Title: DDB1- and CUL4-associated factor 11 (Dcaf11) in Rattus norvegicus

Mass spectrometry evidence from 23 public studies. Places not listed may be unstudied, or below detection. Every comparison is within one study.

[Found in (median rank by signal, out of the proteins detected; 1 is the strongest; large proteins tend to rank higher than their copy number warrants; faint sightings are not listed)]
  left ventricle; #2100 of 5400 (1 study)
  liver; #1800 of 3700 (7 studies, 880 to 2300)
  right ventricle; #2200 of 5300 (1 study)
  heart; #2200 of 5500 (4 studies, 1700 to 2700)
  right atrium; #2400 of 5700 (1 study)
  left atrium; #2400 of 5600 (1 study)
  heart left ventricle; #2200 of 3600 (2 studies, 2100 to 2200)
  INS-1E cells; #4100 of 10000 (1 study)
  kidney tubules; #3400 of 5900 (1 study)
  cardiomyocytes; #3400 of 5500 (1 study)
  kidney; #4200 of 7600 (2 studies, 4000 to 4400)
  primitive heart tube; #4600 of 7100 (1 study)
  cultured neuronal cells; #4300 of 6300 (1 study)
  hippocampus; #5200 of 8500 (2 studies, 5000 to 5400)

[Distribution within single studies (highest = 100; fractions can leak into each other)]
  fractions of INS-1E cells: cytoplasm 100, whole 43, nucleus 17, membranes 13

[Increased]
  3 days of differentiation vs undifferentiated myoblasts — membrane-enriched fraction of rat L6 myoblast cell line differentiated into myotubes — 1.4x (n=3)
  7-day myotubes vs undifferentiated myoblasts — membrane-enriched fraction of rat L6 myoblast cell line differentiated into myotubes — 2x (n=3)

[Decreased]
  Tbx18 transduction vs GFP transduction — neonatal rat ventricular myocytes in culture — 1.6x (n=5)

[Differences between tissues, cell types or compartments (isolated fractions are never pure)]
  cytoplasm vs total lysate — Rattus norvegicus INS-1E cells — 1.7x higher (n=3)
  membrane fraction vs total lysate — Rattus norvegicus INS-1E cells — 3.9x lower (n=3)
  nucleus vs total lysate — Rattus norvegicus INS-1E cells — 2.6x lower (n=3)